## Protein abundance in liver of wild-type domestic pigs (rows 1–251 of 1508)

Liver was taken by systematic random sampling from two-year-old female wild-type pigs that served as littermate controls in a study of a diabetic pig model. The tissue was homogenized whole in urea buffer and digested, so the protein list covers hepatocytes together with the blood and other cells held in the organ.

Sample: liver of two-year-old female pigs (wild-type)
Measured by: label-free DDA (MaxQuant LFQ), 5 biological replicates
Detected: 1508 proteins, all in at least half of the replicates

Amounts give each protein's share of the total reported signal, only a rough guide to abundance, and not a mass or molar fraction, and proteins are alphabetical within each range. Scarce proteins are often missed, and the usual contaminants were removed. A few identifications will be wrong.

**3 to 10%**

| Id | Name |
| --- | --- |
| ALB | Albumin |
| CAT | Catalase |
| HBB | Hemoglobin subunit beta |
| XP_020942626 | hemoglobin subunit alpha-like |

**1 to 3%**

| Gene or accession | Description |
| --- | --- |
| NP_001186971 | betaine--homocysteine S-methyltransferase 1 |
| NP_001230868 | alcohol dehydrogenase 1C (class I), gamma polypeptide |
| NP_999015 | glutathione S-transferase A2 |
| XP_003357976 | actin, cytoplasmic 2 |
| XP_005672216 | carbamoyl-phosphate synthase |
| XP_020920570 | retinal dehydrogenase 1 |
| XP_020953871 | cytosolic 10-formyltetrahydrofolate dehydrogenase isoform X1 |

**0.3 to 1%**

| Gene or accession | Protein name |
| --- | --- |
| ALDH2 | Aldehyde dehydrogenase, mitochondrial |
| ATP5F1A | ATP synthase F(1) complex subunit alpha, mitochondrial |
| CYB5A | Cytochrome b5 |
| EPHX1 | Epoxide hydrolase 1 |
| FABP1 | Fatty acid-binding protein, liver |
| FBP1 | Fructose-1,6-bisphosphatase 1 |
| FMO1 | Flavin-containing monooxygenase 1 |
| GAPDH | Glyceraldehyde-3-phosphate dehydrogenase |
| GLUD1 | Glutamate dehydrogenase 1, mitochondrial |
| GSTO1 | Glutathione S-transferase omega-1 |
| NP_001093400 | fatty acid synthase |
| NP_001116644 | glycogen phosphorylase, liver form |
| NP_001153087 | keratin, type II cytoskeletal 8 |
| NP_001155225 | phosphoenolpyruvate carboxykinase |
| NP_001161887 | non-specific lipid-transfer protein |
| NP_001177104 | enoyl-CoA hydratase, mitochondrial |
| NP_001182041 | protein disulfide-isomerase A3 precursor |
| NP_001231091 | sorbitol dehydrogenase |
| NP_001231582 | serotransferrin precursor |
| NP_001302599 | alcohol dehydrogenase 4 |
| NP_001335893 | 4-hydroxyphenylpyruvate dioxygenase |
| NP_999471 | peroxisomal multifunctional enzyme type 2 |
| P62802 | Histone H4 |
| Q29550 | Liver carboxylesterase |
| XP_001926332 | short/branched chain specific acyl-CoA dehydrogenase, mitochondrial |
| XP_003132938 | phosphatidylethanolamine-binding protein 1 isoform X1 |
| XP_005652636 | keratin, type I cytoskeletal 18 |
| XP_005654459 | elongation factor 1-alpha 1 isoform X1 |
| XP_005663205 | 4-trimethylaminobutyraldehyde dehydrogenase isoform X1 |
| XP_005663952 | 17-beta-hydroxysteroid dehydrogenase type 6 |
| XP_005670994 | catechol O-methyltransferase isoform X1 |
| XP_005673633 | regucalcin isoform X1 |
| XP_013835807 | aldo-keto reductase family 1 member C1 isoform X1 |
| XP_013853463 | UDP-glucuronosyltransferase 2B31 |
| XP_020922086 | protein disulfide-isomerase |
| XP_020922490 | acyl-coenzyme A amino acid N-acyltransferase 2-like |
| XP_020922513 | fructose-bisphosphate aldolase B |
| XP_020923652 | serine hydroxymethyltransferase, cytosolic |
| XP_020925638 | peroxisomal bifunctional enzyme |
| XP_020925907 | argininosuccinate synthase |
| XP_020934123 |  |
| XP_020934349 | 3-oxo-5-beta-steroid 4-dehydrogenase isoform X1 |
| XP_020945720 | glutathione S-transferase Mu 1 |
| XP_020949232 | phosphoglucomutase-1 isoform X2 |
| XP_020950938 | alpha-enolase isoform X1 |
| XP_020953031 | bile acyl-CoA synthetase isoform X3 |
| XP_020956056 | 17-beta-hydroxysteroid dehydrogenase 13 isoform X1 |

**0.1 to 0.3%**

| Gene or accession | Protein |
| --- | --- |
| ACO2 | Aconitate hydratase, mitochondrial |
| ACY1 | Aminoacylase-1 |
| AKR1A1 | Aldo-keto reductase family 1 member A1 |
| ARG1 | Arginase-1 |
| C3 | Complement C3 |
| CA3 | Carbonic anhydrase 3 |
| CALR | Calreticulin |
| CTH | Cystathionine gamma-lyase |
| CTSB | Cathepsin B |
| CYP2D25 | Vitamin D(3) 25-hydroxylase |
| CYP2E1 | Cytochrome P450 2E1 |
| DBI | Acyl-CoA-binding protein |
| DHRS4 | Dehydrogenase/reductase SDR family member 4 |
| ETFB | Electron transfer flavoprotein subunit beta |
| FTCD | Formimidoyltransferase-cyclodeaminase |
| GOT1 | Aspartate aminotransferase, cytoplasmic |
| GOT2 | Aspartate aminotransferase, mitochondrial |
| HADH | Hydroxyacyl-coenzyme A dehydrogenase, mitochondrial |
| HADHA | Trifunctional enzyme subunit alpha, mitochondrial |
| HSP90AA1 | Heat shock protein HSP 90-alpha |
| HSP90B1 | Endoplasmin |
| LAP3 | Cytosol aminopeptidase |
| MAOB | Amine oxidase [flavin-containing] B |
| MTTP | Microsomal triglyceride transfer protein large subunit |
| NP_001020387 | histone H1.2-like protein |
| NP_001072131 | protein DJ-1 |
| NP_001106151 | transketolase |
| NP_001157474 | ornithine carbamoyltransferase, mitochondrial |
| NP_001157479 | isocitrate dehydrogenase |
| NP_001161110 | 3-ketoacyl-CoA thiolase, mitochondrial |
| NP_001177161 | 2,4-dienoyl-CoA reductase, mitochondrial |
| NP_001182048 | protein disulfide-isomerase A6 precursor |
| NP_001229951 | acyl-CoA synthetase medium-chain family member 4 |
| NP_001230486 | D-dopachrome decarboxylase |
| NP_001230836 | heat shock cognate 71 kDa protein |
| NP_001231060 | ferritin light chain |
| NP_001231082 | malate dehydrogenase, mitochondrial |
| NP_001231332 | electron transfer flavoprotein subunit alpha, mitochondrial |
| NP_001231813 | alanine--glyoxylate aminotransferase 2, mitochondrial |
| NP_001239142 | delta-1-pyrroline-5-carboxylate dehydrogenase, mitochondrial |
| NP_001241645 | 60 kDa heat shock protein, mitochondrial |
| NP_001254763 | protein disulfide-isomerase A4 precursor |
| NP_001295402 | aldehyde oxidase |
| NP_998993 | IgG heavy chain precursor |
| NP_999472 | 10 kDa heat shock protein, mitochondrial |
| NP_999514 | pyruvate carboxylase, mitochondrial |
| NP_999582 | cytochrome P450 2A19 |
| PGK1 | Phosphoglycerate kinase 1 |
| PGRMC1 | Membrane-associated progesterone receptor component 1 |
| PHGDH | D-3-phosphoglycerate dehydrogenase |
| PPIA | Peptidyl-prolyl cis-trans isomerase A |
| PRDX6 | Peroxiredoxin-6 |
| QDPR | Dihydropteridine reductase |
| SDHA | Succinate dehydrogenase [ubiquinone] flavoprotein subunit, mitochondrial |
| SOD1 | Superoxide dismutase [Cu-Zn] |
| TPI1 | Triosephosphate isomerase |
| UBA52 | Ubiquitin-ribosomal protein eL40 fusion protein |
| UGP2 | UTP--glucose-1-phosphate uridylyltransferase |
| UOX | Uricase |
| XP_001924364 | C-1-tetrahydrofolate synthase, cytoplasmic isoform X1 |
| XP_001927830 | 78 kDa glucose-regulated protein isoform X2 |
| XP_001928370 | tubulin alpha-4A chain |
| XP_001928988 | ribonuclease UK114 |
| XP_001929289 | beta-ureidopropionase isoform X1 |
| XP_001929445 | ATP synthase subunit beta, mitochondrial |
| XP_001929678 | selenium-binding protein 1 isoform X3 |
| XP_003132080 | fatty aldehyde dehydrogenase isoform X2 |
| XP_003132151 | 3-ketoacyl-CoA thiolase, peroxisomal isoform X1 |
| XP_003133921 | alpha-methylacyl-CoA racemase |
| XP_003135174 | 3-hydroxyacyl-CoA dehydrogenase type-2 isoform X2 |
| XP_003354050 | elongation factor 2 isoform X1 |
| XP_003355931 | alpha-actinin-4 isoform X3 |
| XP_003355965 | flavin reductase (NADPH) |
| XP_003356696 | fumarylacetoacetase |
| XP_003357777 | cytoplasmic aconitate hydratase |
| XP_003483504 | SEC14-like protein 3 isoform X1 |
| XP_005656456 | methylmalonate-semialdehyde dehydrogenase |
| XP_005656487 | maleylacetoacetate isomerase isoform X1 |
| XP_005660860 | ferritin heavy chain isoform X1 |
| XP_005663367 | farnesyl pyrophosphate synthase isoform X4 |
| XP_005663427 | tropomyosin alpha-3 chain isoform X15 |
| XP_005663867 | thiosulfate sulfurtransferase isoform X2 |
| XP_005672351 | UDP glucuronosyltransferase 1 family, polypeptide A6 isoform X2 |
| XP_005672670 | annexin A6 |
| XP_013834053 | UDP-glucose 6-dehydrogenase |
| XP_013849361 | spectrin alpha chain, non-erythrocytic 1 |
| XP_013850523 | alpha-aminoadipic semialdehyde dehydrogenase |
| XP_020921674 | peroxisomal acyl-coenzyme A oxidase 1 isoform X1 |
| XP_020921708 | clathrin heavy chain 1 isoform X3 |
| XP_020926442 | 1,4-alpha-glucan-branching enzyme |
| XP_020929187 | phenazine biosynthesis-like domain-containing protein isoform X2 |
| XP_020930365 | long-chain-fatty-acid--CoA ligase 1 isoform X1 |
| XP_020932218 | carboxymethylenebutenolidase homolog isoform X1 |
| XP_020938600 | triokinase/FMN cyclase |
| XP_020939044 | prostaglandin reductase 1 isoform X1 |
| XP_020940139 | dimethylglycine dehydrogenase, mitochondrial isoform X1 |
| XP_020941206 | cytochrome P450, subfamily IIIA, polypeptide 22 isoform X1 |
| XP_020941329 | 3-hydroxyanthranilate 3,4-dioxygenase isoform X1 |
| XP_020942019 | argininosuccinate lyase |
| XP_020944687 | dihydropyrimidinase isoform X1 |
| XP_020945381 | pyruvate kinase PKLR isoform X2 |
| XP_020947197 | myosin-9 |
| XP_020948035 | alpha-2-macroglobulin isoform X2 |
| XP_020948315 | phenylalanine-4-hydroxylase |
| XP_020949263 | quinone oxidoreductase isoform X1 |
| XP_020949539 | peptidyl-prolyl cis-trans isomerase B |
| XP_020950364 | 17-beta-hydroxysteroid dehydrogenase 14 |
| XP_020954093 | histone H2B type 1-B |
| XP_020955499 | histone H2A type 1-H |
| XP_020957434 | estradiol 17-beta-dehydrogenase 11 |

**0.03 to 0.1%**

| Id | Protein name |
| --- | --- |
| ACADL | Long-chain specific acyl-CoA dehydrogenase, mitochondrial |
| ACADM | Medium-chain specific acyl-CoA dehydrogenase, mitochondrial |
| AHCY | Adenosylhomocysteinase |
| APOA1 | Apolipoprotein A-I |
| CFL1 | Cofilin-1 |
| CYP4A21 | Taurochenodeoxycholic 6 alpha-hydroxylase |
| DAO | D-amino-acid oxidase |
| DHDH | Trans-1,2-dihydrobenzene-1,2-diol dehydrogenase |
| EPHX2 | Bifunctional epoxide hydrolase 2 |
| GALM | Galactose mutarotase |
| GATM | Glycine amidinotransferase, mitochondrial |
| GPI | Glucose-6-phosphate isomerase |
| HP | Haptoglobin |
| HPRT1 | Hypoxanthine-guanine phosphoribosyltransferase |
| HSPB1 | Heat shock protein beta-1 |
| MDH1 | Malate dehydrogenase, cytoplasmic |
| MGST1 | Microsomal glutathione S-transferase 1 |
| NP_001161107 | isovaleryl-CoA dehydrogenase, mitochondrial |
| NP_001177148 | pterin-4-alpha-carbinolamine dehydratase |
| NP_001191700 | S-methylmethionine--homocysteine S-methyltransferase BHMT2 |
| NP_001230116 | S-adenosylmethionine synthase |
| NP_001230360 | hydroxyacid oxidase 1 |
| NP_001230751 | aflatoxin B1 aldehyde reductase member 2 |
| NP_001231271 | omega-amidase NIT2 |
| NP_001231396 | succinate-semialdehyde dehydrogenase, mitochondrial |
| NP_001231403 | peroxiredoxin-2 |
| NP_001231453 | fibrinogen gamma chain precursor |
| NP_001231460 | thioredoxin-dependent peroxide reductase, mitochondrial |
| NP_001231662 | indolethylamine N-methyltransferase |
| NP_001302503 | glutathione S-transferase kappa 1 |
| NP_001302675 | carbonyl reductase |
| NP_999309 | peroxiredoxin-5, mitochondrial |
| NP_999579 | cytochrome P450 2C33 |
| NP_999585 | cytochrome P450 2C49 precursor |
| PCCA | Propionyl-CoA carboxylase alpha chain, mitochondrial |
| PCCB | Propionyl-CoA carboxylase beta chain, mitochondrial |
| QPRT | Nicotinate-nucleotide pyrophosphorylase [carboxylating] |
| VCP | Transitional endoplasmic reticulum ATPase |
| VIM | Vimentin |
| XP_003122400 | tubulin beta-4B chain |
| XP_003125211 | calmodulin |
| XP_003126030 | NADH-cytochrome b5 reductase 3-like |
| XP_003127670 | agmatinase, mitochondrial isoform X2 |
| XP_003132357 | succinate--CoA ligase |
| XP_003133393 | ADP/ATP translocase 1 |
| XP_003133690 | fibronectin |
| XP_003354023 | guanidinoacetate N-methyltransferase isoform X9 |
| XP_003359802 | NAD kinase 2, mitochondrial isoform X1 |
| XP_003361929 | homogentisate 1,2-dioxygenase |
| XP_005661752 | stress-70 protein, mitochondrial |
| XP_005668301 | isopentenyl-diphosphate Delta-isomerase 1 isoform X2 |
| XP_005670765 | short-chain specific acyl-CoA dehydrogenase, mitochondrial isoform X1 |
| XP_005670784 | mevalonate kinase isoform X1 |
| XP_013839887 | isocitrate dehydrogenase |
| XP_020919632 | phytanoyl-CoA dioxygenase, peroxisomal isoform X1 |
| XP_020920809 | phosphoserine aminotransferase |
| XP_020921358 | talin-1 isoform X5 |
| XP_020921780 | glyoxylate reductase/hydroxypyruvate reductase |
| XP_020922060 | L-xylulose reductase |
| XP_020923211 | 14-3-3 protein epsilon isoform X2 |
| XP_020923424 | delta-aminolevulinic acid dehydratase |
| XP_020924534 | protein ABHD14B |
| XP_020924726 | filamin-B isoform X7 |
| XP_020932660 | NAD(P) transhydrogenase, mitochondrial isoform X1 |
| XP_020933696 | ribosome-binding protein 1 isoform X2 |
| XP_020934641 | heterogeneous nuclear ribonucleoproteins A2/B1 isoform X3 |
| XP_020937599 | protegrin-1 |
| XP_020938159 | lanosterol synthase |
| XP_020938658 | glycine N-acyltransferase isoform X1 |
| XP_020940121 | ras GTPase-activating-like protein IQGAP2 |
| XP_020943882 | spectrin beta chain, non-erythrocytic 1 isoform X2 |
| XP_020944105 | prelamin-A/C isoform X1 |
| XP_020944217 | ethylmalonyl-CoA decarboxylase isoform X1 |
| XP_020946124 | nicotinate phosphoribosyltransferase isoform X1 |
| XP_020946542 | sarcosine dehydrogenase, mitochondrial isoform X3 |
| XP_020946577 | glycerol-3-phosphate dehydrogenase |
| XP_020950195 | very-long-chain 3-oxoacyl-CoA reductase-B-like |
| XP_020951657 | adenylyl cyclase-associated protein 1 isoform X1 |
| XP_020952403 | peroxiredoxin-1 |
| XP_020953767 | urocanate hydratase isoform X2 |
| XP_020954051 | protein NDRG2 isoform X2 |
| XP_020955153 | acyl-coenzyme A thioesterase 1-like |
| XP_020955776 | ribosyldihydronicotinamide dehydrogenase |

Hemoglobin subunits lead the list, which reflects blood retained in this highly perfused organ rather than hepatocyte protein. Below them come classic hepatocyte enzymes: catalase, carbamoyl-phosphate synthase and argininosuccinate synthase of the urea cycle, betaine-homocysteine methyltransferase, alcohol dehydrogenases and aldolase B. Albumin, serotransferrin and liver fatty acid-binding protein are also prominent.